== Saccharomyces cerevisiae CDC13 (Cell division control protein 13) ==

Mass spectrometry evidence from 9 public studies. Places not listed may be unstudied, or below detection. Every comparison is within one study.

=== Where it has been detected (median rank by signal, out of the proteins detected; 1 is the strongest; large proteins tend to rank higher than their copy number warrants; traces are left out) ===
cultured cells  no. 2700 of 4100 (5 studies, 1200 to 3000)

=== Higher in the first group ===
Saccharomyces cerevisiae chemostat cultures at dilution rate 0.2 per hour | nitrogen limitation (C/N 30) vs carbon limitation | 1.5× (n=2)
Saccharomyces cerevisiae chemostat cultures at dilution rate 0.2 per hour | nitrogen limitation (C/N 50) vs carbon limitation | 1.4× (n=2)

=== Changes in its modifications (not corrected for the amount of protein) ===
S333 and/or S336 phosphorylation (P32797): Saccharomyces cerevisiae BY4741 cells | starvation vs exponential growth | quantified only in Exponential (n=2)
S336 phosphorylation (P32797): Saccharomyces cerevisiae cells grown in SD medium | 8 days of starvation vs exponential growth, both untreated | 2.7× lower (n=3)
S336 phosphorylation (P32797): Saccharomyces cerevisiae wild-type cells grown in synthetic dextrose complete medium | nitrogen starvation vs exponential growth, wild type | 2.5× higher (n=6)